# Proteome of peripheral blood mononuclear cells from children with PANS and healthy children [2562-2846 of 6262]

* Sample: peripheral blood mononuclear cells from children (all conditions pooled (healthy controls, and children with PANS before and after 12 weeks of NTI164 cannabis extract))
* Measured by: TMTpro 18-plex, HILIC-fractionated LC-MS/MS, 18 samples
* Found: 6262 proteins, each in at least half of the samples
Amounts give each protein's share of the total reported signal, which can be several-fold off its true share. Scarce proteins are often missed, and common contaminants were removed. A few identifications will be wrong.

2562. GMPPB – Mannose-1-phosphate guanylyltransferase catalytic subunit beta  92 ppm
2563. ADCY6 – Adenylate cyclase type 6  92 ppm
2564. TST – Thiosulfate sulfurtransferase  91 ppm
2565. PLOD3 – Multifunctional procollagen lysine hydroxylase and glycosyltransferase LH3  91 ppm
2566. MFF – Mitochondrial fission factor  91 ppm
2567. ATG7 – Ubiquitin-like modifier-activating enzyme ATG7  91 ppm
2568. ACOT1/ACOT2 – Acyl-coenzyme A thioesterase 1  91 ppm
2569. TTC39C – Tetratricopeptide repeat protein 39C  91 ppm
2570. CTBS – Di-N-acetylchitobiase  91 ppm
2571. IGBP1 – Immunoglobulin-binding protein 1  91 ppm
2572. MTMR1 – Phosphatidylinositol-3-phosphate phosphatase MTMR1  91 ppm
2573. CMTR1 – Cap-specific mRNA (nucleoside-2'-O-)-methyltransferase 1  91 ppm
2574. PAIP1 – Polyadenylate-binding protein-interacting protein 1  91 ppm
2575. LCMT1 – Leucine carboxyl methyltransferase 1  91 ppm
2576. POGZ – Pogo transposable element with ZNF domain  91 ppm
2577. CCDC43 – Coiled-coil domain-containing protein 43  91 ppm
2578. LACTB2 – Endoribonuclease LACTB2  91 ppm
2579. MTSS1 – Protein MTSS 1  91 ppm
2580. ZC3H14 – Zinc finger CCCH domain-containing protein 14  91 ppm
2581. FTSJ3 – pre-rRNA 2'-O-ribose RNA methyltransferase FTSJ3  91 ppm
2582. MOSPD2 – Motile sperm domain-containing protein 2  91 ppm
2583. COPZ1 – Coatomer subunit zeta-1  91 ppm
2584. DNASE2 – Deoxyribonuclease-2-alpha  91 ppm
2585. TIPRL – TIP41-like protein  90 ppm
2586. EFR3A – Protein EFR3 homolog A  90 ppm
2587. LOXL3 – Lysyl oxidase homolog 3  90 ppm
2588. N4BP1 – NEDD4-binding protein 1  90 ppm
2589. BTF3L4 – Transcription factor BTF3 homolog 4  90 ppm
2590. EPHX2 – Bifunctional epoxide hydrolase 2  90 ppm
2591. BMS1 – Ribosome biogenesis protein BMS1 homolog  90 ppm
2592. IKBIP – Inhibitor of nuclear factor kappa-B kinase-interacting protein  90 ppm
2593. GMPR2 – GMP reductase 2  90 ppm
2594. DYRK1A – Dual specificity tyrosine-phosphorylation-regulated kinase 1A  90 ppm
2595. PDXK – Pyridoxal kinase  90 ppm
2596. MCTS1/MCTS2 – Malignant T-cell-amplified sequence 1  90 ppm
2597. GATM – Glycine amidinotransferase, mitochondrial  90 ppm
2598. ZPR1 – Zinc finger protein ZPR1  90 ppm
2599. HMGN5 – High mobility group nucleosome-binding domain-containing protein 5  90 ppm
2600. UBE2J1 – Ubiquitin-conjugating enzyme E2 J1  90 ppm
2601. LANCL2 – LanC-like protein 2  89 ppm
2602. PPIL4 – Peptidyl-prolyl cis-trans isomerase-like 4  89 ppm
2603. CASP4 – Caspase-4  89 ppm
2604. BPTF – Nucleosome-remodeling factor subunit BPTF  89 ppm
2605. SCRIB – Protein scribble homolog  89 ppm
2606. NUP188 – Nucleoporin NUP188  89 ppm
2607. ARHGEF6 – Rho guanine nucleotide exchange factor 6  89 ppm
2608. BCL11B – B-cell lymphoma/leukemia 11B  89 ppm
2609. DYNLL2 – Dynein light chain 2, cytoplasmic  89 ppm
2610. AKAP12 – A-kinase anchor protein 12  89 ppm
2611. SPAST – Spastin  89 ppm
2612. RFC4 – Replication factor C subunit 4  89 ppm
2613. MIOS – GATOR2 complex protein MIOS  89 ppm
2614. STRBP – Spermatid perinuclear RNA-binding protein  89 ppm
2615. ITGA4 – Integrin alpha-4  89 ppm
2616. PSMF1 – Proteasome inhibitor PI31 subunit  88 ppm
2617. GATAD2A – Transcriptional repressor p66-alpha  88 ppm
2618. TPMT – Thiopurine S-methyltransferase  88 ppm
2619. MLKL – Mixed lineage kinase domain-like protein  88 ppm
2620. TBC1D13 – TBC1 domain family member 13  88 ppm
2621. GALNT7 – N-acetylgalactosaminyltransferase 7  88 ppm
2622. COASY – Bifunctional coenzyme A synthase  88 ppm
2623. PGRMC2 – Membrane-associated progesterone receptor component 2  88 ppm
2624. SMAP1 – Stromal membrane-associated protein 1  88 ppm
2625. REL – Proto-oncogene c-Rel  88 ppm
2626. EIF3K – Eukaryotic translation initiation factor 3 subunit K  88 ppm
2627. BACC1 – BPTF-associated chromatin complex component 1  88 ppm
2628. WDR36 – WD repeat-containing protein 36  88 ppm
2629. MRPS22 – Small ribosomal subunit protein mS22  88 ppm
2630. HLA-C – HLA class I histocompatibility antigen, C alpha chain  88 ppm
2631. GP9 – Platelet glycoprotein IX  88 ppm
2632. MIER1 – Mesoderm induction early response protein 1  88 ppm
2633. LGALS8 – Galectin-8  88 ppm
2634. LRCH3 – DISP complex protein LRCH3  88 ppm
2635. DAPP1 – Dual adapter for phosphotyrosine and 3-phosphotyrosine and 3-phosphoinositide  88 ppm
2636. PWP2 – Periodic tryptophan protein 2 homolog  88 ppm
2637. OTULIN – Ubiquitin thioesterase otulin  88 ppm
2638. AARS2 – Alanine--tRNA ligase, mitochondrial  88 ppm
2639. C4BPA – C4b-binding protein alpha chain  87 ppm
2640. NUB1 – NEDD8 ultimate buster 1  87 ppm
2641. PEPD – Xaa-Pro dipeptidase  87 ppm
2642. TOMM34 – Mitochondrial import receptor subunit TOM34  87 ppm
2643. QDPR – Dihydropteridine reductase  87 ppm
2644. GCDH – Glutaryl-CoA dehydrogenase, mitochondrial  87 ppm
2645. IMUP – Immortalization up-regulated protein  87 ppm
2646. IFIT5 – Interferon-induced protein with tetratricopeptide repeats 5  87 ppm
2647. TNFAIP8 – Tumor necrosis factor alpha-induced protein 8  87 ppm
2648. VWA8 – von Willebrand factor A domain-containing protein 8  87 ppm
2649. KDM1A – Lysine-specific histone demethylase 1A  87 ppm
2650. EIF1 – Eukaryotic translation initiation factor 1  87 ppm
2651. DRG2 – Developmentally-regulated GTP-binding protein 2  87 ppm
2652. PARP10 – Protein mono-ADP-ribosyltransferase PARP10  87 ppm
2653. TXNDC12 – Thioredoxin domain-containing protein 12  87 ppm
2654. STING1 – Stimulator of interferon genes protein  87 ppm
2655. PPFIA1 – Liprin-alpha-1  87 ppm
2656. DNAJC10 – DnaJ homolog subfamily C member 10  87 ppm
2657. DDX50 – ATP-dependent RNA helicase DDX50  87 ppm
2658. TP53RK – EKC/KEOPS complex subunit TP53RK  87 ppm
2659. PSMD14 – 26S proteasome non-ATPase regulatory subunit 14  86 ppm
2660. MTCH2 – Mitochondrial carrier homolog 2  86 ppm
2661. MTPN – Myotrophin  86 ppm
2662. CCL5 – C-C motif chemokine 5  86 ppm
2663. PCYT1A – Choline-phosphate cytidylyltransferase A  86 ppm
2664. TRIM56 – E3 ubiquitin-protein ligase TRIM56  86 ppm
2665. BROX – BRO1 domain-containing protein BROX  86 ppm
2666. OSGEP – tRNA N6-adenosine threonylcarbamoyltransferase  86 ppm
2667. TRAPPC11 – Trafficking protein particle complex subunit 11  86 ppm
2668. OCIAD1 – OCIA domain-containing protein 1  86 ppm
2669. VIRMA – Protein virilizer homolog  86 ppm
2670. OSBPL9 – Oxysterol-binding protein-related protein 9  86 ppm
2671. VPS8 – Vacuolar protein sorting-associated protein 8 homolog  86 ppm
2672. GNAI3 – Guanine nucleotide-binding protein G(i) subunit alpha-3  86 ppm
2673. GALT – Galactose-1-phosphate uridylyltransferase  86 ppm
2674. DHX16 – Pre-mRNA-splicing factor ATP-dependent RNA helicase DHX16  86 ppm
2675. UQCRQ – Cytochrome b-c1 complex subunit 8  86 ppm
2676. RNF123 – E3 ubiquitin-protein ligase RNF123  86 ppm
2677. PARN – Poly(A)-specific ribonuclease PARN  86 ppm
2678. TNS1 – Tensin-1  86 ppm
2679. THEMIS – Protein THEMIS  86 ppm
2680. GORASP2 – Golgi reassembly-stacking protein 2  85 ppm
2681. PUM3 – Pumilio homolog 3  85 ppm
2682. NDE1 – Nuclear distribution protein nudE homolog 1  85 ppm
2683. RPA2 – Replication protein A 32 kDa subunit  85 ppm
2684. YY1 – Transcriptional repressor protein YY1  85 ppm
2685. CASP8 – Caspase-8  85 ppm
2686. ZMAT2 – Zinc finger matrin-type protein 2  85 ppm
2687. RBBP6 – E3 ubiquitin-protein ligase RBBP6  85 ppm
2688. AFTPH – Aftiphilin  85 ppm
2689. NCSTN – Nicastrin  85 ppm
2690. MFAP1 – Microfibrillar-associated protein 1  85 ppm
2691. FSCN1 – Fascin  84 ppm
2692. RPS15 – Small ribosomal subunit protein uS19  84 ppm
2693. CD40LG – CD40 ligand  84 ppm
2694. XRCC4 – DNA repair protein XRCC4  84 ppm
2695. NQO2 – Ribosyldihydronicotinamide dehydrogenase [quinone]  84 ppm
2696. FAM91A1 – Protein FAM91A1  84 ppm
2697. TIMM50 – Mitochondrial import inner membrane translocase subunit TIM50  84 ppm
2698. EXOC6 – Exocyst complex component 6  84 ppm
2699. FTL – Ferritin light chain  84 ppm
2700. COX7A2L – Cytochrome c oxidase subunit 7A2-like, mitochondrial  84 ppm
2701. VPS25 – Vacuolar protein-sorting-associated protein 25  84 ppm
2702. ATP6V0A2 – V-type proton ATPase 116 kDa subunit a 2  84 ppm
2703. CBR4 – 3-oxoacyl-[acyl-carrier-protein] reductase  84 ppm
2704. TMCC2 – Transmembrane and coiled-coil domains protein 2  84 ppm
2705. LGALS3BP – Galectin-3-binding protein  84 ppm
2706. MANBA – Beta-mannosidase  84 ppm
2707. PIN4 – Peptidyl-prolyl cis-trans isomerase NIMA-interacting 4  84 ppm
2708. SEC24D – Protein transport protein Sec24D  84 ppm
2709. ITPKB – Inositol-trisphosphate 3-kinase B  84 ppm
2710. PDHX – Pyruvate dehydrogenase protein X component, mitochondrial  84 ppm
2711. CWC15 – Spliceosome-associated protein CWC15 homolog  84 ppm
2712. BCAS2 – Pre-mRNA-splicing factor SPF27  83 ppm
2713. CD55 – Complement decay-accelerating factor  83 ppm
2714. PPP2R5D – Serine/threonine-protein phosphatase 2A 56 kDa regulatory subunit delta isoform  83 ppm
2715. GCA – Grancalcin  83 ppm
2716. UBXN6 – UBX domain-containing protein 6  83 ppm
2717. CD8A – T-cell surface glycoprotein CD8 alpha chain  83 ppm
2718. SNX17 – Sorting nexin-17  83 ppm
2719. NDUFA7 – NADH dehydrogenase [ubiquinone] 1 alpha subcomplex subunit 7  83 ppm
2720. PUM2 – Pumilio homolog 2  83 ppm
2721. RBCK1 – RanBP-type and C3HC4-type zinc finger-containing protein 1  83 ppm
2722. PPP4R2 – Serine/threonine-protein phosphatase 4 regulatory subunit 2  83 ppm
2723. CD3G – T-cell surface glycoprotein CD3 gamma chain  83 ppm
2724. KRI1 – Protein KRI1 homolog  83 ppm
2725. C11orf68 – UPF0696 protein C11orf68  83 ppm
2726. SARG – Specifically androgen-regulated gene protein  83 ppm
2727. TUBG1/TUBG2 – Tubulin gamma-1 chain  83 ppm
2728. TRAPPC4 – Trafficking protein particle complex subunit 4  83 ppm
2729. SYNJ1 – Synaptojanin-1  83 ppm
2730. PYCARD – Apoptosis-associated speck-like protein containing a CARD  82 ppm
2731. GLA – Alpha-galactosidase A  82 ppm
2732. RPS6KA4 – Ribosomal protein S6 kinase alpha-4  82 ppm
2733. POGLUT1 – Protein O-glucosyltransferase 1  82 ppm
2734. UBE4B – Ubiquitin conjugation factor E4 B  82 ppm
2735. RELCH – RAB11-binding protein RELCH  82 ppm
2736. ACSS2 – Acetyl-coenzyme A synthetase, cytoplasmic  82 ppm
2737. RPS23 – Small ribosomal subunit protein uS12  82 ppm
2738. ARMC6 – Armadillo repeat-containing protein 6  82 ppm
2739. RNF31 – E3 ubiquitin-protein ligase RNF31  82 ppm
2740. YOD1 – Ubiquitin thioesterase OTU1  82 ppm
2741. GIPC3 – PDZ domain-containing protein GIPC3  82 ppm
2742. SCAMP2 – Secretory carrier-associated membrane protein 2  82 ppm
2743. STX5 – Syntaxin-5  82 ppm
2744. TREML1 – Trem-like transcript 1 protein  82 ppm
2745. GUK1 – Guanylate kinase  82 ppm
2746. HSPA14 – Heat shock 70 kDa protein 14  82 ppm
2747. ECI2 – Enoyl-CoA delta isomerase 2  82 ppm
2748. PPP1R2/PPP1R2B – Protein phosphatase inhibitor 2  82 ppm
2749. TDRP – Testis development-related protein  82 ppm
2750. RALA – Ras-related protein Ral-A  81 ppm
2751. ARL8B – ADP-ribosylation factor-like protein 8B  81 ppm
2752. CA3 – Carbonic anhydrase 3  81 ppm
2753. CFDP1 – Craniofacial development protein 1  81 ppm
2754. RRS1 – Ribosome biogenesis regulatory protein homolog  81 ppm
2755. GLTP – Glycolipid transfer protein  81 ppm
2756. CLCN3 – H(+)/Cl(-) exchange transporter 3  81 ppm
2757. PRKAB1 – 5'-AMP-activated protein kinase subunit beta-1  81 ppm
2758. SCFD2 – Sec1 family domain-containing protein 2  81 ppm
2759. MTA1 – Metastasis-associated protein MTA1  81 ppm
2760. GNPDA2 – Glucosamine-6-phosphate deaminase 2  81 ppm
2761. TMEM30A – Cell cycle control protein 50A  81 ppm
2762. PRPS1 – Ribose-phosphate pyrophosphokinase 1  80 ppm
2763. MPHOSPH10 – U3 small nucleolar ribonucleoprotein protein MPP10  80 ppm
2764. PHPT1 – 14 kDa phosphohistidine phosphatase  80 ppm
2765. TXNRD2 – Thioredoxin reductase 2, mitochondrial  80 ppm
2766. NAT1 – Arylamine N-acetyltransferase 1  80 ppm
2767. WDR33 – pre-mRNA 3' end processing protein WDR33  80 ppm
2768. BCL2L1 – Bcl-2-like protein 1  80 ppm
2769. ELANE – Neutrophil elastase  80 ppm
2770. SOAT1 – Sterol O-acyltransferase 1  80 ppm
2771. TRPC6 – Short transient receptor potential channel 6  80 ppm
2772. ANKMY2 – Ankyrin repeat and MYND domain-containing protein 2  80 ppm
2773. SOS1 – Son of sevenless homolog 1  80 ppm
2774. MCMBP – Mini-chromosome maintenance complex-binding protein  80 ppm
2775. ACSL5 – Long-chain-fatty-acid--CoA ligase 5  80 ppm
2776. ABCF2 – ATP-binding cassette sub-family F member 2  80 ppm
2777. SMARCB1 – SWI/SNF-related matrix-associated actin-dependent regulator of chromatin subfamily B member 1  80 ppm
2778. RBM5 – RNA-binding protein 5  80 ppm
2779. RAB30 – Ras-related protein Rab-30  80 ppm
2780. SNRPD3 – Small nuclear ribonucleoprotein Sm D3  80 ppm
2781. PNKP – Bifunctional polynucleotide phosphatase/kinase  80 ppm
2782. VPS28 – Vacuolar protein sorting-associated protein 28 homolog  80 ppm
2783. ATP5MG – ATP synthase F(0) complex subunit g, mitochondrial  80 ppm
2784. EFNB1 – Ephrin-B1  80 ppm
2785. RBM27 – RNA-binding protein 27  80 ppm
2786. FGL2 – Fibroleukin  80 ppm
2787. THOC3 – THO complex subunit 3  80 ppm
2788. PLXDC2 – Plexin domain-containing protein 2  80 ppm
2789. STX18 – Syntaxin-18  80 ppm
2790. BST2 – Bone marrow stromal antigen 2  80 ppm
2791. RRP1 – Ribosomal RNA processing protein 1 homolog A  79 ppm
2792. BABAM1 – BRISC and BRCA1-A complex member 1  79 ppm
2793. PDCL3 – Phosducin-like protein 3  79 ppm
2794. NUP58 – Nucleoporin p58/p45  79 ppm
2795. PPP1R10 – Serine/threonine-protein phosphatase 1 regulatory subunit 10  79 ppm
2796. TBC1D1 – TBC1 domain family member 1  79 ppm
2797. NPC2 – NPC intracellular cholesterol transporter 2  79 ppm
2798. PPP2R5E – Serine/threonine-protein phosphatase 2A 56 kDa regulatory subunit epsilon isoform  79 ppm
2799. AASDHPPT – L-aminoadipate-semialdehyde dehydrogenase-phosphopantetheinyl transferase  79 ppm
2800. SEC24A – Protein transport protein Sec24A  79 ppm
2801. GSK3A – Glycogen synthase kinase-3 alpha  79 ppm
2802. AKR1C3/AKR1C1/AKR1C4 – Aldo-keto reductase family 1 member C3  79 ppm
2803. TRIM33 – E3 ubiquitin-protein ligase TRIM33  79 ppm
2804. CISD2 – CDGSH iron-sulfur domain-containing protein 2  79 ppm
2805. ACACA – Acetyl-CoA carboxylase 1  79 ppm
2806. MRPL37 – Large ribosomal subunit protein mL37  79 ppm
2807. SNIP1 – Smad nuclear-interacting protein 1  79 ppm
2808. GBP4 – Guanylate-binding protein 4  78 ppm
2809. FXN – Frataxin, mitochondrial  78 ppm
2810. TRA2A – Transformer-2 protein homolog alpha  78 ppm
2811. TMEM245 – Transmembrane protein 245  78 ppm
2812. PSMA5 – Proteasome subunit alpha type-5  78 ppm
2813. PPP6R2 – Serine/threonine-protein phosphatase 6 regulatory subunit 2  78 ppm
2814. GTF3C1 – General transcription factor 3C polypeptide 1  78 ppm
2815. JAK2 – Tyrosine-protein kinase JAK2  78 ppm
2816. FRG1 – Protein FRG1  78 ppm
2817. USP11 – Ubiquitin carboxyl-terminal hydrolase 11  78 ppm
2818. DGKG – Diacylglycerol kinase gamma  78 ppm
2819. S100A10 – Protein S100-A10  78 ppm
2820. ASMTL – Probable bifunctional dTTP/UTP pyrophosphatase/methyltransferase protein  78 ppm
2821. DNAJB2 – DnaJ homolog subfamily B member 2  78 ppm
2822. NSDHL – Sterol-4-alpha-carboxylate 3-dehydrogenase, decarboxylating  78 ppm
2823. RRAGC – Ras-related GTP-binding protein C  78 ppm
2824. BAG2 – BAG family molecular chaperone regulator 2  78 ppm
2825. HIKESHI – Protein Hikeshi  78 ppm
2826. RPRD2 – Regulation of nuclear pre-mRNA domain-containing protein 2  78 ppm
2827. AARSD1 – Alanyl-tRNA editing protein Aarsd1  78 ppm
2828. METTL14 – N(6)-adenosine-methyltransferase non-catalytic subunit METTL14  78 ppm
2829. RAB13 – Ras-related protein Rab-13  78 ppm
2830. TMEM40 – Transmembrane protein 40  78 ppm
2831. ILKAP – Integrin-linked kinase-associated serine/threonine phosphatase 2C  78 ppm
2832. FRMD4B – FERM domain-containing protein 4B  78 ppm
2833. CWC22 – Pre-mRNA-splicing factor CWC22 homolog  78 ppm
2834. CUTC – Copper homeostasis protein cutC homolog  78 ppm
2835. SELENOF – Selenoprotein F  78 ppm
2836. GPX4 – Phospholipid hydroperoxide glutathione peroxidase GPX4  78 ppm
2837. PPIL2 – RING-type E3 ubiquitin-protein ligase PPIL2  77 ppm
2838. GPKOW – G-patch domain and KOW motifs-containing protein  77 ppm
2839. PPIG – Peptidyl-prolyl cis-trans isomerase G  77 ppm
2840. AKAP8 – A-kinase anchor protein 8  77 ppm
2841. P4HA1 – Prolyl 4-hydroxylase subunit alpha-1  77 ppm
2842. RHOF – Rho-related GTP-binding protein RhoF  77 ppm
2843. MRPS30 – Large ribosomal subunit protein mL65  77 ppm
2844. RHOT1 – Mitochondrial Rho GTPase 1  77 ppm
2845. NDUFA2 – NADH dehydrogenase [ubiquinone] 1 alpha subcomplex subunit 2  77 ppm
2846. MAPK9 – Mitogen-activated protein kinase 9  77 ppm